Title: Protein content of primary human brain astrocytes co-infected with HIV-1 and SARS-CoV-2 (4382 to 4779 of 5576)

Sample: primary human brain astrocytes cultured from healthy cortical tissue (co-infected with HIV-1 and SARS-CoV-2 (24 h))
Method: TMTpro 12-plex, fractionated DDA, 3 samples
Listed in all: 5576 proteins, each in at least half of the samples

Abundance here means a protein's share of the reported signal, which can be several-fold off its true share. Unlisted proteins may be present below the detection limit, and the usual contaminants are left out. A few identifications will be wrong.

Serine/threonine-protein kinase TBK1 (TBK1): 10 ppm; Lipopolysaccharide-responsive and beige-like anchor protein (LRBA): 10 ppm; Carboxypeptidase A4 (CPA4): 10 ppm; B-cell CLL/lymphoma 7 protein family member A (BCL7A): 10 ppm; Nucleolar protein 12 (NOL12): 10 ppm; Abscission/NoCut checkpoint regulator (ZFYVE19): 10 ppm; Transmembrane protein 59 (TMEM59): 10 ppm; LanC-like protein 2 (LANCL2): 10 ppm; Exportin-5 (XPO5): 10 ppm; Putative RNA-binding protein 15B (RBM15B): 9.9 ppm; Complement factor H (CFH): 9.9 ppm; DNA-directed RNA polymerase III subunit RPC1 (POLR3A): 9.9 ppm; Pleckstrin homology domain-containing family A member 5 (PLEKHA5): 9.9 ppm; Ras GTPase-activating protein 2 (RASA2): 9.9 ppm; BolA-like protein 2 (BOLA2): 9.9 ppm; Uncharacterized protein FLJ45252 (Q6ZSR9): 9.9 ppm; Receptor-type tyrosine-protein phosphatase mu (PTPRM): 9.9 ppm; Mediator of DNA damage checkpoint protein 1 (MDC1): 9.9 ppm; Ankyrin repeat and IBR domain-containing protein 1 (ANKIB1): 9.8 ppm; FERM domain-containing protein 8 (FRMD8): 9.8 ppm; Very long chain fatty acid elongase 5 (ELOVL5): 9.8 ppm; Zinc finger MYM-type protein 4 (ZMYM4): 9.8 ppm.
Golgi pH regulator B (GPR89B): 9.8 ppm; N-alpha-acetyltransferase 25, NatB auxiliary subunit (NAA25): 9.8 ppm; Plasma membrane ascorbate-dependent reductase CYBRD1 (CYBRD1): 9.8 ppm; Inosine-5'-monophosphate dehydrogenase 1 (IMPDH1): 9.7 ppm; Methionine--tRNA ligase, mitochondrial (MARS2): 9.7 ppm; Ephrin type-B receptor 4 (EPHB4): 9.7 ppm; Splicing factor, suppressor of white-apricot homolog (SFSWAP): 9.7 ppm; Apoptosis-stimulating of p53 protein 2 (TP53BP2): 9.7 ppm; Abl interactor 2 (ABI2): 9.7 ppm; TGF-beta-activated kinase 1 and MAP3K7-binding protein 1 (TAB1): 9.7 ppm; Nucleolar protein 4-like (NOL4L): 9.7 ppm; Uveal autoantigen with coiled-coil domains and ankyrin repeats (UACA): 9.7 ppm; RNA polymerase II-associated protein 3 (RPAP3): 9.7 ppm; Zinc finger protein 362 (ZNF362): 9.7 ppm; Tubulin--tyrosine ligase (TTL): 9.7 ppm; Phospholysine phosphohistidine inorganic pyrophosphate phosphatase (LHPP): 9.7 ppm; Syntaxin-6 (STX6): 9.6 ppm; Chronophin (PDXP): 9.6 ppm; Protein O-mannosyl-transferase 2 (POMT2): 9.6 ppm; Mediator of RNA polymerase II transcription subunit 14 (MED14): 9.6 ppm; Phosphatidylinositol 5-phosphate 4-kinase type-2 beta (PIP4K2B): 9.6 ppm; Excitatory amino acid transporter 1 (SLC1A3): 9.6 ppm.
Barrier-to-autointegration factor (BANF1): 9.6 ppm; Transportin-2 (TNPO2): 9.6 ppm; Neprilysin (MME): 9.6 ppm; Protein-associating with the carboxyl-terminal domain of ezrin (SCYL3): 9.6 ppm; RNA exonuclease 4 (REXO4): 9.6 ppm; Trafficking protein particle complex subunit 6B (TRAPPC6B): 9.6 ppm; TLC domain-containing protein 3A (TLCD3A): 9.6 ppm; Transcriptional coactivator YAP1 (YAP1): 9.5 ppm; Man(5)GlcNAc(2)-PP-dolichol translocation protein RFT1 (RFT1): 9.5 ppm; Nitric oxide synthase-interacting protein (NOSIP): 9.5 ppm; Autophagy-related protein 16-1 (ATG16L1): 9.4 ppm; RNA-binding protein 34 (RBM34): 9.4 ppm; Serine/threonine-protein phosphatase 4 catalytic subunit (PPP4C): 9.4 ppm; Threonylcarbamoyladenosine tRNA methylthiotransferase (CDKAL1): 9.4 ppm; Grancalcin (GCA): 9.4 ppm; Protein PAXX (PAXX): 9.4 ppm; Transgelin-3 (TAGLN3): 9.4 ppm; Sorting nexin-8 (SNX8): 9.4 ppm; GTP-binding protein 10 (GTPBP10): 9.4 ppm; Sorting nexin-7 (SNX7): 9.4 ppm; Vacuolar protein-sorting-associated protein 36 (VPS36): 9.4 ppm; Lon protease homolog 2, peroxisomal (LONP2): 9.4 ppm.
GPI inositol-deacylase (PGAP1): 9.4 ppm; Trophoblast glycoprotein (TPBG): 9.3 ppm; DNA damage-regulated autophagy modulator protein 2 (DRAM2): 9.3 ppm; Zinc finger C2HC domain-containing protein 1A (ZC2HC1A): 9.3 ppm; Zinc finger protein 823 (ZNF823): 9.3 ppm; Cholinephosphotransferase 1 (CHPT1): 9.3 ppm; Replication protein A 14 kDa subunit (RPA3): 9.3 ppm; DNA-binding protein RFX5 (RFX5): 9.3 ppm; EH domain-binding protein 1 (EHBP1): 9.2 ppm; TGF-beta-activated kinase 1 and MAP3K7-binding protein 2 (TAB2): 9.2 ppm; BMP-2-inducible protein kinase (BMP2K): 9.2 ppm; Protein MTSS 2 (MTSS2): 9.2 ppm; AF4/FMR2 family member 4 (AFF4): 9.2 ppm; Alpha/beta hydrolase domain-containing protein 17B (ABHD17B): 9.2 ppm; Ubiquitin-like modifier-activating enzyme 7 (UBA7): 9.2 ppm; Protein unc-119 homolog B (UNC119B): 9.2 ppm; Suppressor of tumorigenicity 7 protein (ST7): 9.2 ppm; F-box only protein 38 (FBXO38): 9.2 ppm; Actin remodeling regulator NHS (NHS): 9.2 ppm; Serine/threonine-protein phosphatase 4 regulatory subunit 1 (PPP4R1): 9.1 ppm; FAD-dependent oxidoreductase domain-containing protein 1 (FOXRED1): 9.1 ppm; Protein bicaudal D homolog 1 (BICD1): 9.1 ppm.
WD repeat-containing protein 11 (WDR11): 9.1 ppm; DNA-directed RNA polymerases I and III subunit RPAC2 (POLR1D): 9.1 ppm; CXXC-type zinc finger protein 1 (CXXC1): 9.1 ppm; Plexin-B3 (PLXNB3): 9.1 ppm; Ceramide transfer protein (CERT1): 9.1 ppm; Calmodulin-regulated spectrin-associated protein 1 (CAMSAP1): 9.1 ppm; Secretory phospholipase A2 receptor (PLA2R1): 9.1 ppm; Elongation factor-like GTPase 1 (EFL1): 9.1 ppm; Neutral amino acid transporter A (SLC1A4): 9.1 ppm; Sharpin (SHARPIN): 9.1 ppm; Metal transporter CNNM4 (CNNM4): 9 ppm; Ribosome biogenesis protein NOP53 (NOP53): 9 ppm; Leucine-rich repeat and calponin homology domain-containing protein 4 (LRCH4): 9 ppm; Adhesion G protein-coupled receptor E5 (ADGRE5): 9 ppm; All trans-polyprenyl-diphosphate synthase PDSS1 (PDSS1): 9 ppm; BTB/POZ domain-containing protein KCTD4 (KCTD4): 9 ppm; Mucosa-associated lymphoid tissue lymphoma translocation protein 1 (MALT1): 9 ppm; Dedicator of cytokinesis protein 1 (DOCK1): 9 ppm; Arginyl-tRNA--protein transferase 1 (ATE1): 9 ppm; Protein SDA1 homolog (SDAD1): 9 ppm; Msx2-interacting protein (SPEN): 8.9 ppm; Activating transcription factor 7-interacting protein 1 (ATF7IP): 8.9 ppm.
Bifunctional arginine demethylase and lysyl-hydroxylase JMJD6 (JMJD6): 8.9 ppm; Ras-related protein Rab-33B (RAB33B): 8.9 ppm; Lysophospholipid acyltransferase 5 (LPCAT3): 8.9 ppm; TRAF family member-associated NF-kappa-B activator (TANK): 8.9 ppm; Frizzled-7 (FZD7): 8.9 ppm; Ribulose-phosphate 3-epimerase (RPE): 8.8 ppm; Protein-lysine N-trimethyltransferase SMYD5 (SMYD5): 8.8 ppm; Coiled-coil domain-containing protein 154 (CCDC154): 8.8 ppm; Anaphase-promoting complex subunit 2 (ANAPC2): 8.8 ppm; E3 ubiquitin-protein ligase Itchy homolog (ITCH): 8.7 ppm; Pseudouridylate synthase TRUB1 (TRUB1): 8.7 ppm; Transcription initiation factor TFIID subunit 7 (TAF7): 8.7 ppm; Rho family-interacting cell polarization regulator 1 (RIPOR1): 8.7 ppm; Cytoglobin (CYGB): 8.7 ppm; N-acylethanolamine-hydrolyzing acid amidase (NAAA): 8.7 ppm; Uronyl 2-sulfotransferase (UST): 8.7 ppm; F-box DNA helicase 1 (FBH1): 8.7 ppm; NADH dehydrogenase [ubiquinone] 1 beta subcomplex subunit 8, mitochondrial (NDUFB8): 8.7 ppm; Low-density lipoprotein receptor-related protein 12 (LRP12): 8.7 ppm; [Pyruvate dehydrogenase (acetyl-transferring)] kinase isozyme 2, mitochondrial (PDK2): 8.7 ppm; Junctional cadherin 5-associated protein (JCAD): 8.7 ppm; Arf-GAP with coiled-coil, ANK repeat and PH domain-containing protein 2 (ACAP2): 8.7 ppm.
Protein-L-histidine N-pros-methyltransferase (METTL9): 8.7 ppm; Ribonucleoside-diphosphate reductase subunit M2 (RRM2): 8.6 ppm; Bifunctional UDP-N-acetylglucosamine 2-epimerase/N-acetylmannosamine kinase (GNE): 8.6 ppm; DnaJ homolog subfamily B member 5 (DNAJB5): 8.6 ppm; Aprataxin (APTX): 8.6 ppm; Copper transport protein ATOX1 (ATOX1): 8.5 ppm; Protein SYS1 homolog (SYS1): 8.5 ppm; SLAIN motif-containing protein 2 (SLAIN2): 8.5 ppm; Selenide, water dikinase 2 (SEPHS2): 8.5 ppm; Solute carrier family 2, facilitated glucose transporter member 8 (SLC2A8): 8.5 ppm; General transcription factor IIH subunit 3 (GTF2H3): 8.5 ppm; Mitochondrial import receptor subunit TOM40B (TOMM40L): 8.5 ppm; Transmembrane protein 87B (TMEM87B): 8.5 ppm; Mediator of RNA polymerase II transcription subunit 20 (MED20): 8.5 ppm; (Lyso)-N-acylphosphatidylethanolamine lipase (ABHD4): 8.5 ppm; Non-structural maintenance of chromosomes element 3 homolog (NSMCE3): 8.5 ppm; Volume-regulated anion channel subunit LRRC8D (LRRC8D): 8.5 ppm; E3 ubiquitin-protein transferase MAEA (MAEA): 8.5 ppm; Selenoprotein M (SELENOM): 8.5 ppm; Thrombospondin-2 (THBS2): 8.4 ppm; DCC-interacting protein 13-beta (APPL2): 8.4 ppm; Adhesion G protein-coupled receptor L4 (ADGRL4): 8.4 ppm.
Methyl-CpG-binding domain protein 2 (MBD2): 8.4 ppm; Frataxin, mitochondrial (FXN): 8.4 ppm; RelA-associated inhibitor (PPP1R13L): 8.4 ppm; All-trans retinoic acid-induced differentiation factor (ATRAID): 8.4 ppm; BRO1 domain-containing protein BROX (BROX): 8.4 ppm; Sodium/hydrogen exchanger 1 (SLC9A1): 8.4 ppm; Glutamate carboxypeptidase 2 (FOLH1): 8.4 ppm; Ras-related protein Rab-39B (RAB39B): 8.4 ppm; Palmitoyltransferase ZDHHC2 (ZDHHC2): 8.3 ppm; Protein LZIC (LZIC): 8.3 ppm; Solute carrier family 22 member 23 (SLC22A23): 8.3 ppm; DNA ligase 4 (LIG4): 8.3 ppm; TSC22 domain family protein 2 (TSC22D2): 8.3 ppm; UDP-N-acetylglucosamine--dolichyl-phosphate N-acetylglucosaminephosphotransferase (DPAGT1): 8.3 ppm; Centrin-3 (CETN3): 8.3 ppm; Receptor-type tyrosine-protein phosphatase gamma (PTPRG): 8.3 ppm; Malonyl-CoA decarboxylase, mitochondrial (MLYCD): 8.3 ppm; Histone PARylation factor 1 (HPF1): 8.3 ppm; KN motif and ankyrin repeat domain-containing protein 1 (KANK1): 8.3 ppm; Serine/threonine-protein kinase N1 (PKN1): 8.3 ppm; Cytosolic 10-formyltetrahydrofolate dehydrogenase (ALDH1L1): 8.3 ppm; Nuclear transcription factor Y subunit gamma (NFYC): 8.2 ppm.
Polyprenol dehydrogenase (DHRSX): 8.2 ppm; Protocadherin gamma-B5 (PCDHGB5): 8.2 ppm; DnaJ homolog subfamily B member 9 (DNAJB9): 8.2 ppm; Scavenger receptor class F member 2 (SCARF2): 8.2 ppm; Succinyl-CoA:glutarate CoA-transferase (SUGCT): 8.2 ppm; Collagen alpha-1(XVI) chain (COL16A1): 8.2 ppm; Coilin (COIL): 8.2 ppm; Tripartite motif-containing protein 16 (TRIM16): 8.2 ppm; PH and SEC7 domain-containing protein 3 (PSD3): 8.2 ppm; tRNA (guanine(6)-N(2))-methyltransferase THUMP3 (THUMPD3): 8.2 ppm; Ubiquitin carboxyl-terminal hydrolase 15 (USP15): 8.2 ppm; Zinc transporter ZIP13 (SLC39A13): 8.2 ppm; Casein kinase I isoform gamma-2 (CSNK1G2): 8.2 ppm; Vacuolar fusion protein CCZ1 homolog B (CCZ1B): 8.2 ppm; Mitochondrial calcium uniporter regulator 1 (MCUR1): 8.2 ppm; Low-density lipoprotein receptor-related protein 1B (LRP1B): 8.2 ppm; Kinesin-like protein KIF3A (KIF3A): 8.2 ppm; Mitochondrial adenyl nucleotide antiporter SLC25A25 (SLC25A25): 8.2 ppm; Protein YIPF3 (YIPF3): 8.1 ppm; Protein MON2 homolog (MON2): 8.1 ppm; Tudor and KH domain-containing protein (TDRKH): 8.1 ppm; Cdc42 effector protein 3 (CDC42EP3): 8.1 ppm.
T-cell immunomodulatory protein (ITFG1): 8.1 ppm; Zinc finger protein 512B (ZNF512B): 8.1 ppm; Transcriptional repressor p66-alpha (GATAD2A): 8.1 ppm; E3 ubiquitin-protein ligase SMURF2 (SMURF2): 8.1 ppm; Intermembrane lipid transfer protein VPS13D (VPS13D): 8.1 ppm; Pre-mRNA-processing factor 17 (CDC40): 8.1 ppm; Zinc finger protein 830 (ZNF830): 8.1 ppm; Amyloid beta precursor protein binding family B member 1 (APBB1): 8.1 ppm; Protein FAM136A (FAM136A): 8.1 ppm; Rho GTPase-activating protein 29 (ARHGAP29): 8.1 ppm; Mitochondrial ornithine transporter 1 (SLC25A15): 8 ppm; Metalloproteinase inhibitor 2 (TIMP2): 8 ppm; HMG box transcription factor BBX (BBX): 8 ppm; Prolyl 3-hydroxylase OGFOD1 (OGFOD1): 8 ppm; Peroxisome assembly protein 12 (PEX12): 8 ppm; Breast cancer metastasis-suppressor 1-like protein (BRMS1L): 8 ppm; tRNA (guanine-N(7)-)-methyltransferase (METTL1): 8 ppm; Small ribosomal subunit protein bS21m (MRPS21): 8 ppm; Thiol S-methyltransferase TMT1B (TMT1B): 8 ppm; PIN2/TERF1-interacting telomerase inhibitor 1 (PINX1): 8 ppm; Kinesin light chain 4 (KLC4): 8 ppm; RNA demethylase ALKBH5 (ALKBH5): 7.9 ppm.
Matrix-remodeling-associated protein 7 (MXRA7): 7.9 ppm; Vacuolar protein sorting-associated protein 52 homolog (VPS52): 7.9 ppm; Guanine nucleotide-binding protein G(t) subunit alpha-3 (GNAT3): 7.9 ppm; Calcium-independent phospholipase A2-gamma (PNPLA8): 7.9 ppm; Transcription factor MafG (MAFG): 7.9 ppm; Calcium-binding and coiled-coil domain-containing protein 1 (CALCOCO1): 7.9 ppm; Centriole and centriolar satellite protein OFD1 (OFD1): 7.9 ppm; Son of sevenless homolog 1 (SOS1): 7.9 ppm; tRNA (34-2'-O)-methyltransferase regulator WDR6 (WDR6): 7.9 ppm; Type 1 phosphatidylinositol 4,5-bisphosphate 4-phosphatase (PIP4P1): 7.9 ppm; Porphobilinogen deaminase (HMBS): 7.9 ppm; Serine/threonine-protein kinase VRK2 (VRK2): 7.9 ppm; Tetratricopeptide repeat protein 9C (TTC9C): 7.9 ppm; 6-phosphofructo-2-kinase/fructose-2,6-bisphosphatase 3 (PFKFB3): 7.8 ppm; Trophinin (TRO): 7.8 ppm; Protein C-mannosyl-transferase DPY19L1 (DPY19L1): 7.8 ppm; Alpha-globin transcription factor CP2 (TFCP2): 7.8 ppm; Interferon-induced helicase C domain-containing protein 1 (IFIH1): 7.8 ppm; F-box/LRR-repeat protein 20 (FBXL20): 7.8 ppm; Transmembrane 7 superfamily member 3 (TM7SF3): 7.8 ppm; DENN domain-containing protein 4C (DENND4C): 7.8 ppm; Proteasome inhibitor PI31 subunit (PSMF1): 7.8 ppm.
Protein C-mannosyl-transferase DPY19L3 (DPY19L3): 7.8 ppm; tRNA pseudouridine synthase Pus10 (PUS10): 7.8 ppm; Caspase-7 (CASP7): 7.8 ppm; Transcription factor E3 (TFE3): 7.8 ppm; Disks large homolog 3 (DLG3): 7.8 ppm; Uridine-cytidine kinase 2 (UCK2): 7.7 ppm; Target of EGR1 protein 1 (TOE1): 7.7 ppm; Collagen alpha-2(VIII) chain (COL8A2): 7.7 ppm; Adenosine 5'-monophosphoramidase HINT3 (HINT3): 7.7 ppm; Protein APCDD1-like (APCDD1L): 7.7 ppm; LIM domain-binding protein 1 (LDB1): 7.7 ppm; Integrator complex subunit 14 (INTS14): 7.7 ppm; Protein Shroom3 (SHROOM3): 7.7 ppm; GDP-Man:Man(3)GlcNAc(2)-PP-Dol alpha-1,2-mannosyltransferase (ALG11): 7.7 ppm; ADP-ribosylation factor-binding protein GGA1 (GGA1): 7.7 ppm; Ras-related protein Rap-1b-like protein (RAP1BL): 7.6 ppm; Guanine nucleotide-binding protein G(o) subunit alpha (GNAO1): 7.6 ppm; Solute carrier family 35 member B1 (SLC35B1): 7.6 ppm; tRNA N6-adenosine threonylcarbamoyltransferase (OSGEP): 7.6 ppm; ERBB receptor feedback inhibitor 1 (ERRFI1): 7.6 ppm; Thioredoxin domain-containing protein 11 (TXNDC11): 7.6 ppm; Vacuolar protein sorting-associated protein 53 homolog (VPS53): 7.6 ppm.
Mucolipin-1 (MCOLN1): 7.6 ppm; Pre-mRNA-splicing factor ATP-dependent RNA helicase PRP16 (DHX38): 7.6 ppm; Carbonic anhydrase 2 (CA2): 7.6 ppm; Carbonyl reductase [NADPH] 3 (CBR3): 7.6 ppm; Insulin receptor substrate 1 (IRS1): 7.6 ppm; Unconventional myosin-Vb (MYO5B): 7.6 ppm; Latexin (LXN): 7.6 ppm; Sideroflexin-4 (SFXN4): 7.6 ppm; Electron transfer flavoprotein regulatory factor 1 (ETFRF1): 7.6 ppm; Fatty acyl-CoA reductase 1 (FAR1): 7.6 ppm; UPF0461 protein C5orf24 (C5orf24): 7.6 ppm; Keratinocyte-associated transmembrane protein 2 (KCT2): 7.6 ppm; CCR4-NOT transcription complex subunit 11 (CNOT11): 7.6 ppm; Mitogen-activated protein kinase kinase kinase 20 (MAP3K20): 7.6 ppm; Stanniocalcin-2 (STC2): 7.6 ppm; Cilia- and flagella-associated protein 47 (CFAP47): 7.6 ppm; Lysophospholipase-like protein 1 (LYPLAL1): 7.6 ppm; Elongator complex protein 1 (ELP1): 7.6 ppm; Growth/differentiation factor 15 (GDF15): 7.6 ppm; Inhibitor of nuclear factor kappa-B kinase subunit beta (IKBKB): 7.5 ppm; Thioredoxin domain-containing protein 9 (TXNDC9): 7.5 ppm; Gasdermin-A (GSDMA): 7.5 ppm.
E3 ubiquitin-protein ligase ZFP91 (ZFP91): 7.5 ppm; Docking protein 1 (DOK1): 7.5 ppm; Serine/threonine-protein phosphatase 2B catalytic subunit beta isoform (PPP3CB): 7.5 ppm; Immunoglobulin-binding protein 1 (IGBP1): 7.5 ppm; Alanyl-tRNA editing protein Aarsd1 (AARSD1): 7.5 ppm; Glutathione hydrolase 5 proenzyme (GGT5): 7.5 ppm; Mitogen-activated protein kinase kinase kinase kinase 5 (MAP4K5): 7.4 ppm; Protein DDI1 homolog 2 (DDI2): 7.4 ppm; Transmembrane protein 104 (TMEM104): 7.4 ppm; BOS complex subunit NOMO3 (NOMO3): 7.4 ppm; N-alpha-acetyltransferase 20 (NAA20): 7.4 ppm; Segment polarity protein dishevelled homolog DVL-2 (DVL2): 7.4 ppm; Tripartite motif-containing protein 2 (TRIM2): 7.4 ppm; Brefeldin A-inhibited guanine nucleotide-exchange protein 2 (ARFGEF2): 7.4 ppm; Polyhomeotic-like protein 2 (PHC2): 7.4 ppm; BH3-interacting domain death agonist (BID): 7.4 ppm; Adenosylhomocysteinase 3 (AHCYL2): 7.4 ppm; Bone marrow stromal antigen 2 (BST2): 7.4 ppm; Coatomer subunit zeta-2 (COPZ2): 7.4 ppm; Interferon-induced transmembrane protein 3 (IFITM3): 7.4 ppm; Trafficking protein particle complex subunit 1 (TRAPPC1): 7.4 ppm; NADH-ubiquinone oxidoreductase chain 4 (MT-ND4): 7.4 ppm.
Replication termination factor 2 (RTF2): 7.3 ppm; Mannose-P-dolichol utilization defect 1 protein (MPDU1): 7.3 ppm; Vacuolar protein sorting-associated protein 33B (VPS33B): 7.3 ppm; Diacylglycerol O-acyltransferase 1 (DGAT1): 7.3 ppm; Nesprin-3 (SYNE3): 7.3 ppm; WASH complex subunit 3 (WASHC3): 7.3 ppm; Peroxisomal membrane protein PEX16 (PEX16): 7.3 ppm; RNA polymerase II subunit A C-terminal domain phosphatase (CTDP1): 7.3 ppm; 3 beta-hydroxysteroid dehydrogenase type 7 (HSD3B7): 7.3 ppm; Transmembrane protein 222 (TMEM222): 7.3 ppm; E3 ubiquitin-protein ligase MIB1 (MIB1): 7.3 ppm; Structural maintenance of chromosomes protein 5 (SMC5): 7.3 ppm; Proton-activated chloride channel (PACC1): 7.3 ppm; Disco-interacting protein 2 homolog A (DIP2A): 7.3 ppm; F-BAR domain only protein 2 (FCHO2): 7.3 ppm; Interleukin-1 receptor accessory protein (IL1RAP): 7.3 ppm; Zinc finger protein 148 (ZNF148): 7.3 ppm; WD repeat-containing protein 55 (WDR55): 7.2 ppm; Ubiquitin carboxyl-terminal hydrolase 54 (USP54): 7.2 ppm; Phosphatidylinositol 3-kinase regulatory subunit beta (PIK3R2): 7.2 ppm; MOB kinase activator 3A (MOB3A): 7.2 ppm; Schlafen family member 11 (SLFN11): 7.2 ppm.
CDK-activating kinase assembly factor MAT1 (MNAT1): 7.2 ppm; Histone deacetylase 3 (HDAC3): 7.2 ppm; Dynactin subunit 5 (DCTN5): 7.2 ppm; Serine/threonine-protein kinase TAO2 (TAOK2): 7.2 ppm; WD repeat-containing protein 41 (WDR41): 7.2 ppm; Histone acetyltransferase KAT7 (KAT7): 7.2 ppm; E3 ubiquitin ligase RNF121 (RNF121): 7.2 ppm; Scavenger receptor class B member 1 (SCARB1): 7.2 ppm; Kinetochore-associated protein NSL1 homolog (NSL1): 7.1 ppm; FH1/FH2 domain-containing protein 3 (FHOD3): 7.1 ppm; Neuferricin (CYB5D2): 7.1 ppm; Signal recognition particle 19 kDa protein (SRP19): 7.1 ppm; Battenin (CLN3): 7.1 ppm; Delta-aminolevulinic acid dehydratase (ALAD): 7.1 ppm; Arylsulfatase D (ARSD): 7.1 ppm; Stromal cell-derived factor 1 (CXCL12): 7.1 ppm; Mitogen-activated protein kinase 4 (MAPK4): 7.1 ppm; HLA class I histocompatibility antigen, alpha chain G (HLA-G): 7.1 ppm; Enhancer of mRNA-decapping protein 3 (EDC3): 7.1 ppm; ERI1 exoribonuclease 3 (ERI3): 7.1 ppm; Bcl2-associated agonist of cell death (BAD): 7 ppm; CUGBP Elav-like family member 2 (CELF2): 7 ppm.
Nicotinate phosphoribosyltransferase (NAPRT): 7 ppm; BLOC-1-related complex subunit 6 (BORCS6): 7 ppm; Protein unc-13 homolog B (UNC13B): 7 ppm; AN1-type zinc finger protein 1 (ZFAND1): 7 ppm; RWD domain-containing protein 4 (RWDD4): 7 ppm; Alpha-2-macroglobulin-like protein 1 (A2ML1): 7 ppm; Actin, alpha skeletal muscle (ACTA1): 7 ppm; Dual E2 ubiquitin-conjugating enzyme/E3 ubiquitin-protein ligase BIRC6 (BIRC6): 7 ppm; Geranylgeranyl transferase type-2 subunit alpha (RABGGTA): 7 ppm; Neuron navigator 1 (NAV1): 7 ppm; Kinesin-like protein KIF27 (KIF27): 7 ppm; WD repeat-containing protein 37 (WDR37): 6.9 ppm; Neutral amino acid transporter 9 (SLC38A9): 6.9 ppm; Neurochondrin (NCDN): 6.9 ppm; Condensin complex subunit 1 (NCAPD2): 6.9 ppm; Proliferation marker protein Ki-67 (MKI67): 6.9 ppm; Myogenesis-regulating glycosidase (MYORG): 6.9 ppm; Deubiquitinating protein VCPIP1 (VCPIP1): 6.9 ppm; Phospholipid-transporting ATPase IH (ATP11A): 6.9 ppm; 5'-AMP-activated protein kinase subunit beta-2 (PRKAB2): 6.8 ppm; Coiled-coil domain-containing protein 186 (CCDC186): 6.8 ppm; Phosphatidylglycerophosphatase and protein-tyrosine phosphatase 1 (PTPMT1): 6.8 ppm.
Zinc finger protein 787 (ZNF787): 6.8 ppm; Sperm-associated antigen 7 (SPAG7): 6.8 ppm; Neurogenic locus notch homolog protein 1 (NOTCH1): 6.8 ppm; Ecotropic viral integration site 5 protein homolog (EVI5): 6.8 ppm; RNA-binding motif protein, X-linked 2 (RBMX2): 6.8 ppm; Serine/threonine-protein kinase Nek6 (NEK6): 6.8 ppm; Complement C1q tumor necrosis factor-related protein 5 (C1QTNF5): 6.8 ppm; Prominin-1 (PROM1): 6.8 ppm; LisH domain-containing protein ARMC9 (ARMC9): 6.8 ppm; BRCA1-associated protein (BRAP): 6.8 ppm; Inositol hexakisphosphate and diphosphoinositol-pentakisphosphate kinase 2 (PPIP5K2): 6.8 ppm; Sortilin-related receptor (SORL1): 6.8 ppm; ER degradation-enhancing alpha-mannosidase-like protein 2 (EDEM2): 6.8 ppm; Tropomodulin-1 (TMOD1): 6.7 ppm; NAC-alpha domain-containing protein 1 (NACAD): 6.7 ppm; PRKR-interacting protein 1 (PRKRIP1): 6.7 ppm; Prefoldin subunit 5 (PFDN5): 6.7 ppm; Procollagen galactosyltransferase 2 (COLGALT2): 6.7 ppm; Glycine dehydrogenase (decarboxylating), mitochondrial (GLDC): 6.7 ppm; Transmembrane and coiled-coil domains protein 1 (TMCC1): 6.7 ppm; Regulator of G-protein signaling 19 (RGS19): 6.7 ppm; 12S rRNA N(4)-cytidine methyltransferase METTL15 (METTL15): 6.7 ppm.
WD repeat-containing protein 47 (WDR47): 6.7 ppm; 3-keto-steroid reductase/17-beta-hydroxysteroid dehydrogenase 7 (HSD17B7): 6.7 ppm.